Candida albicans FRE30, Fre30p

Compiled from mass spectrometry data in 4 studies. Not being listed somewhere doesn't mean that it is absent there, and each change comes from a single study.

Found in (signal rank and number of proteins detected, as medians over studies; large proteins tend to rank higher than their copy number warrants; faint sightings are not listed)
• cultured cells — #1300 of 3900 (2 studies, 1100 to 1500)
• bone marrow-derived macrophages (Mus musculus with Candida albicans) — #4200 of 9300 (1 study)

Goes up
• Spider medium vs YNB minimal medium, in Candida albicans SC5314 cells: 28-fold (n=4)

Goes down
• 15 min copper stress vs before copper, wild type, in Candida albicans cells: 2.8-fold (n=3)
• 60 min copper stress vs before copper, wild type, in Candida albicans cells: 2.3-fold (n=2)